Title: BT_3784 Putative alpha-1,2-mannosidase in Bacteroides thetaiotaomicron

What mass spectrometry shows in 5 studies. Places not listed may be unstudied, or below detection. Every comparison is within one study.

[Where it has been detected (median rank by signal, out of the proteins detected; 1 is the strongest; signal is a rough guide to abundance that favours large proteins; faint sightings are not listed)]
- cultured cells (Bacteroides thetaiotaomicron with Agathobacter rectalis)  #460 of 2000 (1 study)
- cultured cells  #500 of 2000 (3 studies, 480 to 840)

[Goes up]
- Bacteroides thetaiotaomicron VPI-5482 cultures in minimal medium | yeast protein vs glucose as sole carbon source | quantified only in Yeast protein (n=3)
- whole cells of Bacteroides thetaiotaomicron VPI-5482 | rokA (glucokinase) deletion vs wild type | 1.9-fold (n=5)
- whole cells of Bacteroides thetaiotaomicron VPI-5482 | rokA deletion in ppGpp0 background vs ppGpp0 alone | 2-fold (n=6)

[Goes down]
- Bacteroides thetaiotaomicron VPI-5482 cultures in minimal medium | egg-white protein vs yeast protein as sole carbon source | 48-fold (n=4)
- outer membrane vesicles from cultures of Bacteroides thetaiotaomicron VPI-5482 | glucose-6-phosphate dehydrogenase (BT1221) deletion vs wild type | quantified only in wild type (n=5)
- whole cells of Bacteroides thetaiotaomicron VPI-5482 | BT1221 (G6PDH) deletion vs wild type | 2.3-fold (n=6)